## Effect of Kras G12D induction on RNA-crosslinked proteins (OOPS interface) in mouse iKras pancreatic cancer cells

Mouse pancreatic ductal adenocarcinoma cells with doxycycline-inducible Kras G12D were SILAC-labelled and compared with or without doxycycline for 24 hours. Proteins bound to RNA were captured by UV-C crosslinking followed by orthogonal organic phase separation (OOPS), which collects RNA-crosslinked proteins at the phenol-chloroform interface. Oncogenic Kras activates the ERK1/2 (MAPK) and PI3K kinase cascades, which reprogram gene expression.

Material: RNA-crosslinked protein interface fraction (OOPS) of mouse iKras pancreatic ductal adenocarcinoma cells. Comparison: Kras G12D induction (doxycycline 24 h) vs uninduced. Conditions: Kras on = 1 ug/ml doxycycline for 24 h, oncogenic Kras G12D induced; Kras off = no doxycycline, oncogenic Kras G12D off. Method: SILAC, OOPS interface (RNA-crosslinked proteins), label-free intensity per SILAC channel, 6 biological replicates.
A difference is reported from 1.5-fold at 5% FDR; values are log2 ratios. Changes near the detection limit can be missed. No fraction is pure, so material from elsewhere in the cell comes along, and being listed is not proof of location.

Of 1783 proteins compared, 68 were higher and 117 lower in “Kras on” than in “Kras off”.

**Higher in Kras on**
- Urokinase-type plasminogen activator (Plau) | +1.7, 2/2 agree
- DNA topoisomerase 2-alpha (Top2a) | +1.6, 3/3 agree
- Tissue factor (F3) | +1.5, 2/2 agree
- Solute carrier family 12 member 2 (Slc12a2) | +1.3, 5/5 agree
- DNA (cytosine-5)-methyltransferase 1 (Dnmt1) | +1.3, 3/3 agree
- Negative elongation factor E (Nelfe) | +1.3, 2/2 agree
- Queuine tRNA-ribosyltransferase catalytic subunit 1 (Qtrt1) | +1.2, 3/3 agree
- High mobility group AT-hook 2 (Hmga2) | +1.2, 4/4 agree
- Ephrin type-A receptor 2 (Epha2) | +1.1, 4/4 agree
- Ribosome production factor 1 (Rpf1) | +1.0, 2/2 agree
- Transcription factor JunB (Junb) | +1.0, 2/2 agree
- Nucleosome assembly protein 1-like 1 (Nap1l1) | +0.9, 5/5 agree
- Laminin subunit beta-1 (Lamb1) | +0.9, 6/6 agree
- Chromatin assembly factor 1 subunit A (Chaf1a) | +0.9, 3/3 agree
- Golgi membrane protein 1 (Golm1) | +0.9, 4/4 agree
- U3 small nucleolar RNA-associated protein 4 homolog (Utp4) | +0.9, 2/2 agree
- High affinity cationic amino acid transporter 1 (Slc7a1) | +0.9, 2/2 agree
- HIRA-interacting protein 3 (Hirip3) | +0.9, 5/5 agree
- mRNA decay activator protein ZFP36L2 (Zfp36l2) | +0.9, 5/5 agree
- ATP-dependent translocase ABCB1 (Abcb1b/Abcb1a) | +0.9, 3/3 agree
- Importin subunit alpha-1 (Kpna2) | +0.9, 6/6 agree
- ATPase family AAA domain-containing protein 2 (Atad2) | +0.9, 2/2 agree
- ATP-dependent RNA helicase DDX54 (Ddx54) | +0.9, 6/6 agree
- rRNA-processing protein UTP23 homolog (Utp23) | +0.8, 2/2 agree
- Retinoic acid-induced protein 3 (Gprc5a) | +0.8, 4/4 agree
- Large ribosomal subunit protein uL30-like 1 (Rpl7l1) | +0.8, 5/5 agree
- Y-box-binding protein 3 (Ybx3) | +0.8, 6/6 agree
- Metal transporter CNNM4 (Cnnm4) | +0.8, 2/2 agree
- Probable RNA-binding protein 19 (Rbm19) | +0.8, 5/5 agree
- Ribosomal RNA processing protein 1 homolog A (Rrp1) | +0.8, 5/5 agree
- Nucleoplasmin-3 (Npm3) | +0.8, 3/3 agree
- p21-activated protein kinase-interacting protein 1 (Pak1ip1) | +0.8, 2/2 agree
- Guanine nucleotide-binding protein-like 3-like protein (Gnl3l) | +0.8, 5/5 agree
- Sodium bicarbonate cotransporter 3 (Slc4a7) | +0.7, 5/5 agree
- Probable ATP-dependent RNA helicase DDX20 (Ddx20) | +0.7, 2/2 agree
- Podocalyxin (Podxl) | +0.7, 3/3 agree
- CCHC-type zinc finger nucleic acid binding protein (Cnbp) | +0.7, 6/6 agree
- Tubulointerstitial nephritis antigen-like (Tinagl1) | +0.7, 5/5 agree
- MKI67 FHA domain-interacting nucleolar phosphoprotein (Nifk) | +0.7, 6/6 agree
- Procathepsin L (Ctsl) | +0.7, 3/3 agree
- Integrin alpha-3 (Itga3) | +0.7, 6/6 agree
- Ribosome biogenesis protein NOP53 (Nop53) | +0.7, 4/4 agree
- Protein MAK16 homolog (Mak16) | +0.7, 2/2 agree
- pre-rRNA 2'-O-ribose RNA methyltransferase FTSJ3 (Ftsj3) | +0.7, 6/6 agree
- WD repeat-containing protein 75 (Wdr75) | +0.7, 5/5 agree
- WD repeat-containing protein 43 (Wdr43) | +0.7, 4/4 agree
- Neutral amino acid transporter B(0) (Slc1a5) | +0.7, 2/2 agree
- Transferrin receptor protein 1 (Tfrc) | +0.7, 5/5 agree
- Epidermal growth factor receptor (Egfr) | +0.6, 3/3 agree
- E9PVC9 | +0.6, 5/5 agree
- CD44 antigen (Cd44) | +0.6, 4/5 agree
- Cell growth-regulating nucleolar protein (Lyar) | +0.6, 5/5 agree
- Low-density lipoprotein receptor (Ldlr) | +0.6, 6/6 agree
- Neogenin (Neo1) | +0.6, 3/3 agree
- Mitogen-activated protein kinase kinase kinase 2 (Map3k2) | +0.6, 3/3 agree
- Pumilio homolog 3 (Pum3) | +0.6, 5/5 agree
- Guanine nucleotide-binding protein-like 3 (Gnl3) | +0.6, 5/5 agree
- La-related protein 4 (Larp4) | +0.6, 6/6 agree
- Acidic leucine-rich nuclear phosphoprotein 32 family member E (Anp32e) | +0.6, 5/5 agree
- Integrin alpha-2 (Itga2) | +0.6, 4/4 agree
- RNA N(6)-adenosine-methyltransferase METTL16 (Mettl16) | +0.6, 3/3 agree
- Speckle targeted PIP5K1A-regulated poly(A) polymerase (Tut1) | +0.6, 5/5 agree
- Nucleolin (Ncl) | +0.6, 6/6 agree
- Probable ATP-dependent RNA helicase DDX27 (Ddx27) | +0.6, 5/5 agree
- Nucleolar and coiled-body phosphoprotein 1 (Nolc1) | +0.6, 6/6 agree
- FAT atypical cadherin 1 (Fat1) | +0.6, 4/4 agree
- Cytosolic Fe-S cluster assembly factor NUBP1 (Nubp1) | +0.6, 2/2 agree
- Protein AATF (Aatf) | +0.6, 6/6 agree

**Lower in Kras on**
- Alkaline phosphatase, tissue-nonspecific isozyme (Alpl) | -2.4, 6/6 agree
- Filamin A-interacting protein 1-like (Filip1l) | -2.0, 4/4 agree
- Laminin subunit beta-2 (Lamb2) | -1.8, 6/6 agree
- Palmdelphin (Palmd) | -1.7, 3/3 agree
- Centrosomal protein of 152 kDa (Cep152) | -1.7, 2/2 agree
- Ectonucleotide pyrophosphatase/phosphodiesterase family member 5 (Enpp5) | -1.6, 2/2 agree
- PDZ and LIM domain protein 4 (Pdlim4) | -1.6, 3/3 agree
- Kinesin light chain 4 (Klc4) | -1.5, 2/2 agree
- Latexin (Lxn) | -1.4, 2/2 agree
- Ectonucleotide pyrophosphatase/phosphodiesterase family member 3 (Enpp3) | -1.4, 2/2 agree
- Optineurin (Optn) | -1.3, 2/2 agree
- Catalase (Cat) | -1.3, 3/3 agree
- Plakophilin-2 (Pkp2) | -1.2, 3/3 agree
- Palladin (Palld) | -1.2, 3/3 agree
- Death-associated protein kinase 3 (Dapk3) | -1.2, 2/2 agree
- Cadherin-6 (Cdh6) | -1.2, 5/5 agree
- Zyxin (Zyx) | -1.2, 4/4 agree
- Sorbin and SH3 domain-containing protein 2 (Sorbs2) | -1.2, 3/3 agree
- Meiosis regulator and mRNA stability factor 1 (Marf1) | -1.1, 2/2 agree
- Filamin-binding LIM protein 1 (Fblim1) | -1.1, 4/4 agree
- Mitotic interactor and substrate of PLK1 (Misp) | -1.1, 3/3 agree
- Epidermal growth factor receptor kinase substrate 8-like protein 2 (Eps8l2) | -1.0, 5/5 agree
- Protein NDRG1 (Ndrg1) | -1.0, 4/4 agree
- LIM domain and actin-binding protein 1 (Lima1) | -1.0, 6/6 agree
- Programmed cell death protein 4 (Pdcd4) | -1.0, 2/2 agree
- Protein-glutamine gamma-glutamyltransferase 2 (Tgm2) | -1.0, 3/3 agree
- UDP-N-acetylhexosamine pyrophosphorylase-like protein 1 (Uap1l1) | -1.0, 5/5 agree
- Zinc finger C3HC-type protein 1 (Zc3hc1) | -1.0, 2/2 agree
- Long-chain specific acyl-CoA dehydrogenase, mitochondrial (Acadl) | -1.0, 4/4 agree
- Tropomyosin 1, alpha (Tpm1) | -0.9, 3/3 agree
- Heat shock protein beta-1 (Hspb1) | -0.9, 4/4 agree
- Leucine zipper protein 1 (Luzp1) | -0.9, 3/3 agree
- NK13 (Serpinb6b) | -0.9, 2/2 agree
- Glutamate--cysteine ligase regulatory subunit (Gclm) | -0.9, 3/3 agree
- mRNA decay activator protein ZFP36L1 (Zfp36l1) | -0.9, 2/2 agree
- Lmo7 protein (Lmo7) | -0.9, 4/4 agree
- Protein MAL2 (Mal2) | -0.9, 3/3 agree
- PRKC apoptosis WT1 regulator protein (Pawr) | -0.9, 3/3 agree
- Junction plakoglobin (Jup) | -0.9, 6/6 agree
- Caldesmon 1 (Cald1) | -0.9, 6/6 agree
- Stathmin (Stmn1) | -0.9, 3/3 agree
- Heat shock 70 kDa protein 1A (Hspa1a/Hspa1b) | -0.9, 2/2 agree
- Cordon-bleu protein-like 1 (Cobll1) | -0.9, 2/2 agree
- SUN domain-containing protein 2 (Sun2) | -0.9, 3/3 agree
- 5'-3' exonuclease PLD3 (Pld3) | -0.9, 3/3 agree
- AT-rich interactive domain-containing protein 5B (Arid5b) | -0.9, 2/2 agree
- Solute carrier family 12 member 7 (Slc12a7) | -0.9, 5/5 agree
- Ubiquitin carboxyl-terminal hydrolase isozyme L1 (Uchl1) | -0.9, 2/2 agree
- Tubulin beta-2B chain (Tubb2b/Tubb2a) | -0.9, 5/5 agree
- Drebrin (Dbn1) | -0.9, 2/2 agree
- Prosaposin (Psap) | -0.8, 3/3 agree
- Secernin-1 (Scrn1) | -0.8, 3/3 agree
- Galectin-3 (Lgals3) | -0.8, 5/5 agree
- Isocitrate dehydrogenase [NADP], mitochondrial (Idh2) | -0.8, 4/4 agree
- Ribonuclease inhibitor (Rnh1) | -0.8, 5/5 agree
- ATP-binding cassette sub-family F member 3 (Abcf3) | -0.8, 2/2 agree
- Cyclin-dependent kinase 5 (Cdk5) | -0.8, 4/4 agree
- Crk-like protein (Crkl) | -0.8, 2/2 agree
- Alpha-actinin-1 (Actn1) | -0.8, 6/6 agree
- RelA-associated inhibitor (Ppp1r13l) | -0.8, 3/3 agree
- Thyroid receptor-interacting protein 6 (Trip6) | -0.8, 3/3 agree
- Lipoma-preferred partner homolog (Lpp) | -0.8, 5/5 agree
- Protein bicaudal C homolog 1 (Bicc1) | -0.8, 2/2 agree
- Mitogen-activated protein kinase 14 (Mapk14) | -0.8, 2/2 agree
- Serine/threonine-protein kinase N1 (Pkn1) | -0.8, 2/2 agree
- Ladinin-1 (Lad1) | -0.8, 4/4 agree
- CMP-N-acetylneuraminate-beta-galactosamide-alpha-2,3-sialyltransferase 4 (St3gal4) | -0.7, 3/3 agree
- Unconventional myosin-Ic (Myo1c) | -0.7, 4/4 agree
- Bifunctional epoxide hydrolase 2 (Ephx2) | -0.7, 3/3 agree
- PDZ and LIM domain protein 7 (Pdlim7) | -0.7, 4/4 agree
- Syntaxin-binding protein 2 (Stxbp2) | -0.7, 2/2 agree
- Rho guanine nucleotide exchange factor 17 (Arhgef17) | -0.7, 2/2 agree
- Perilipin-3 (Plin3) | -0.7, 5/5 agree
- CTTNBP2 N-terminal-like protein (Cttnbp2nl) | -0.7, 2/2 agree
- Pantetheinase (Vnn1) | -0.7, 4/4 agree
- Liprin-beta-1 (Ppfibp1) | -0.7, 3/3 agree
- Methionine adenosyltransferase 2 subunit beta (Mat2b) | -0.7, 2/2 agree
- Vacuolar protein sorting-associated protein 4B (Vps4b) | -0.7, 4/4 agree
- Vinculin (Vcl) | -0.7, 5/6 agree
- Four and a half LIM domains protein 2 (Fhl2) | -0.7, 4/4 agree
- PDZ and LIM domain protein 1 (Pdlim1) | -0.7, 5/5 agree
- 2-oxoglutarate dehydrogenase complex component E1 (Ogdh) | -0.7, 5/5 agree
- Aspartyl aminopeptidase (Dnpep) | -0.7, 3/3 agree
- Cytospin-A (Specc1l) | -0.7, 2/2 agree
- ATP-binding cassette sub-family E member 1 (Abce1) | -0.7, 2/2 agree
- Creatine kinase B-type (Ckb) | -0.7, 5/5 agree
- 55 kDa erythrocyte membrane protein (Mpp1) | -0.7, 6/6 agree
- Lactadherin (Mfge8) | -0.7, 2/2 agree
- Calponin-3 (Cnn3) | -0.7, 5/5 agree
- Progranulin (Grn) | -0.7, 4/4 agree
- Cytoplasmic dynein 1 intermediate chain 2 (Dync1i2) | -0.7, 3/3 agree
- Filamin-C (Flnc) | -0.7, 6/6 agree
- Myosin-9 (Myh9) | -0.7, 6/6 agree
- RNA-binding E3 ubiquitin-protein ligase MEX3C (Mex3c) | -0.7, 3/3 agree
- Gelsolin (Gsn) | -0.7, 6/6 agree
- Aldo-keto reductase family 1 member B1 (Akr1b1) | -0.7, 4/4 agree
- Membrane-associated guanylate kinase, WW and PDZ domain-containing protein 3 (Magi3) | -0.6, 3/3 agree
- Electron transfer flavoprotein subunit alpha, mitochondrial (Etfa) | -0.6, 5/5 agree
- Erbin (Erbin) | -0.6, 3/3 agree
- Transcriptional coactivator YAP1 (Yap1) | -0.6, 2/2 agree
- Annexin A8 (Anxa8) | -0.6, 3/3 agree
- Ceruloplasmin (Cp) | -0.6, 3/3 agree
- PDZ and LIM domain protein 5 (Pdlim5) | -0.6, 6/6 agree
- Lysosomal protective protein (Ctsa) | -0.6, 3/3 agree
- Scaffold protein ILK (Ilk) | -0.6, 3/3 agree
- Vascular cell adhesion protein 1 (Vcam1) | -0.6, 5/5 agree
- Lysosome-associated membrane glycoprotein 2 (Lamp2) | -0.6, 3/3 agree
- von Willebrand factor A domain-containing protein 5A (Vwa5a) | -0.6, 4/5 agree
- Dihydropyrimidinase-like 3 (Dpysl3) | -0.6, 5/5 agree
- Drebrin-like protein (Dbnl) | -0.6, 6/6 agree
- Annexin A6 (Anxa6) | -0.6, 5/5 agree
- Maestro heat-like repeat-containing protein family member 1 (Mroh1) | -0.6, 3/3 agree
- Extended synaptotagmin-1 (Esyt1) | -0.6, 3/3 agree
- Proteasome activator complex subunit 2 (Psme2) | -0.6, 3/3 agree
- 3-ketoacyl-CoA thiolase A, peroxisomal (Acaa1a/Acaa1b) | -0.6, 3/3 agree
- A-kinase anchor protein 12 (Akap12) | -0.6, 5/5 agree
- Peroxiredoxin-1 (Prdx1) | -0.6, 5/5 agree

Several nucleolar ribosome-biogenesis factors are higher with Kras on (Rpf1, Utp4, Utp23, Ddx54, Rbm19, Wdr75, Rpl7l1), as are RAS/ERK-responsive proteins such as Plau, F3, Junb, Epha2 and Hmga2. Catalase, Ndrg1, Pdcd4, Cdh6 and several actin- and focal-adhesion LIM proteins (Zyx, Pdlim1, Pdlim4, Fblim1, Lima1) are lower. Interface amounts mix changes in total protein level with changes in RNA binding, and many of the strongest movers are not classic RNA-binding proteins.